**Proteins in serum-free conditioned medium of human BxPC3 pancreatic cancer cells carrying an empty vector**

BxPC3 is a human pancreatic ductal adenocarcinoma cell line. Here it carries an empty expression vector, serving as the control for a line engineered to overexpress the transcription factor MYB. After washing, the cells were kept for 16 hours in serum-free, phenol red-free medium, and proteins were recovered from that medium by solid-phase extraction.

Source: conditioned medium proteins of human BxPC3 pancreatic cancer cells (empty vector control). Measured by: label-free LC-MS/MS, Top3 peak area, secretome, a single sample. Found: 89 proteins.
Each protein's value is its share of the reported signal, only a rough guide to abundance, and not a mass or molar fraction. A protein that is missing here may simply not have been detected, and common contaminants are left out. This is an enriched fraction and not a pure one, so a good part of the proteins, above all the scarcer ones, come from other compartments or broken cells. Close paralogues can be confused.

- 4503571, alpha-enolase isoform 1: 72000 ppm
- 4826898, profilin-1: 56000 ppm
- 24234699, keratin, type I cytoskeletal 19: 45000 ppm
- 50845388, annexin A2 isoform 1: 38000 ppm
- 342187211, fructose-bisphosphate aldolase A isoform 2: 35000 ppm
- 7669492, glyceraldehyde-3-phosphate dehydrogenase isoform 1: 35000 ppm
- 38455402, neutrophil gelatinase-associated lipocalin precursor: 33000 ppm
- 4758950, peptidyl-prolyl cis-trans isomerase B precursor: 31000 ppm
- 106775678, histone H2A type 2-A: 29000 ppm
- 4503143, cathepsin D preproprotein: 28000 ppm
- 4504183, glutathione S-transferase P: 25000 ppm
- 322302700, extracellular matrix protein 1 isoform 3 precursor: 22000 ppm
- 170763500, protein SET isoform 1: 19000 ppm
- 117189975, heterogeneous nuclear ribonucleoproteins C1/C2 isoform a: 19000 ppm
- 27436946, lamin isoform A: 18000 ppm
- 4503477, elongation factor 1-beta: 17000 ppm
- 4505215, interstitial collagenase isoform 1 preproprotein: 16000 ppm
- 578826144, calmodulin isoform X1: 15000 ppm
- 67782365, keratin, type II cytoskeletal 7: 15000 ppm
- 530384720, heterogeneous nuclear ribonucleoproteins A2/B1 isoform X1: 14000 ppm
- 10835063, nucleophosmin isoform 1: 13000 ppm
- 4502101, annexin A1: 13000 ppm
- 578831328, actin, cytoplasmic 2 isoform X1: 13000 ppm
- 16507237, 78 kDa glucose-regulated protein precursor: 11000 ppm
- 4505763, phosphoglycerate kinase 1: 11000 ppm
- 530389315, 14-3-3 protein zeta/delta isoform X1: 11000 ppm
- 5031635, cofilin-1: 11000 ppm
- 578827087, pyruvate kinase PKM isoform X4: 10000 ppm
- 21735621, malate dehydrogenase, mitochondrial isoform 1 precursor: 9900 ppm
- 226529917, triosephosphate isomerase isoform 2: 9900 ppm
- 578815184, clusterin isoform X1: 9600 ppm
- 5729877, heat shock cognate 71 kDa protein isoform 1: 9600 ppm
- 55956788, nucleolin: 9500 ppm
- 12025678, alpha-actinin-4: 9400 ppm
- 219555707, eukaryotic translation initiation factor 5A-1 isoform A: 9100 ppm
- 4507467, transforming growth factor-beta-induced protein ig-h3 precursor: 8900 ppm
- 384475521, transketolase isoform 2: 8800 ppm
- 114155144, tropomyosin alpha-3 chain isoform 4: 8300 ppm
- 14165439, heterogeneous nuclear ribonucleoprotein K isoform a: 8300 ppm
- 167466173, heat shock 70 kDa protein 1A/1B: 8200 ppm
- 530400152, heterogeneous nuclear ribonucleoprotein A1 isoform X1: 8100 ppm
- 13325075, sulfhydryl oxidase 1 isoform a precursor: 8000 ppm
- 372466572, keratin, type II cytoskeletal 8 isoform 1: 7400 ppm
- 555943903, translationally-controlled tumor protein isoform 1: 7300 ppm
- 5031863, galectin-3-binding protein precursor: 6900 ppm
- 15082258, chromobox protein homolog 3: 6900 ppm
- 56699409, RNA-binding motif protein, X chromosome isoform 1: 6700 ppm
- 4502491, complement component 1 Q subcomponent-binding protein, mitochondrial precursor: 6700 ppm
- 183227678, protein DJ-1: 6500 ppm
- 160420317, filamin-A isoform 2: 6400 ppm
- 66392203, NME1-NME2 protein: 6400 ppm
- 4503471, elongation factor 1-alpha 1: 6300 ppm
- 5454052, 14-3-3 protein sigma: 6100 ppm
- 21361657, protein disulfide-isomerase A3 precursor: 6000 ppm
- 5803137, putative RNA-binding protein 3: 5600 ppm
- 21464101, 14-3-3 protein gamma: 5600 ppm
- 4757900, calreticulin precursor: 5500 ppm
- 393715091, tubulin alpha-1A chain isoform 1: 5500 ppm
- 4505641, proliferating cell nuclear antigen: 5400 ppm
- 530421753, moesin isoform X1: 5400 ppm
- 161702986, ezrin: 5200 ppm
- 10863927, peptidyl-prolyl cis-trans isomerase A: 5000 ppm
- 5902076, serine/arginine-rich splicing factor 1 isoform 1: 4700 ppm
- 4557888, keratin, type I cytoskeletal 18: 4600 ppm
- 578823766, nascent polypeptide-associated complex subunit alpha isoform X3: 4200 ppm
- 578817383, gelsolin isoform X7: 4000 ppm
- 40317626, thrombospondin-1 precursor: 3900 ppm
- 256222411, filamin-B isoform 1: 3900 ppm
- 530418164, phospholipid transfer protein isoform X1: 3800 ppm
- 530363142, splicing factor, proline- and glutamine-rich isoform X2: 3800 ppm
- 167614506, plastin-2: 3600 ppm
- 34098946, nuclease-sensitive element-binding protein 1: 3600 ppm
- 62868215, laminin subunit beta-3 precursor: 3600 ppm
- 530381015, heterogeneous nuclear ribonucleoprotein H isoform X1: 3500 ppm
- 4507949, 14-3-3 protein beta/alpha: 3500 ppm
- 57242757, calsyntenin-1 isoform 1 precursor: 3300 ppm
- 6912238, peroxiredoxin-5, mitochondrial isoform a precursor: 3000 ppm
- 20070125, protein disulfide-isomerase precursor: 2900 ppm
- 31317307, proprotein convertase subtilisin/kexin type 9 preproprotein: 2900 ppm
- 530416227, glucose-6-phosphate isomerase isoform X1: 2600 ppm
- 578835999, laminin subunit alpha-5 isoform X1: 2000 ppm
- 260099723, L-lactate dehydrogenase A chain isoform 3: 1700 ppm
- 17986258, myosin light polypeptide 6 isoform 1: 1700 ppm
- 4506669, 60S acidic ribosomal protein P1 isoform 1: 1600 ppm
- 6598323, rab GDP dissociation inhibitor beta isoform 1: 1500 ppm
- 4506193, proteasome subunit beta type-1: 1400 ppm
- 530389143, plectin isoform X1: 1100 ppm
- 530425325, polypyrimidine tract-binding protein 1 isoform X1: 720 ppm
- 167614504, laminin subunit beta-1 precursor: 680 ppm

Classically secreted proteins appear alongside many abundant cytosolic ones. The secreted group includes neutrophil gelatinase-associated lipocalin, extracellular matrix protein 1, interstitial collagenase (MMP1), cathepsin D, TGFBI and clusterin. The glycolytic enzymes, histones and hnRNPs most likely come from cell leakage or turnover during conditioning rather than active secretion, and the epithelial keratins 19, 7 and 8 fit the ductal character of BxPC3. Values are each protein's share of the total measured intensity in the sample, not absolute amounts.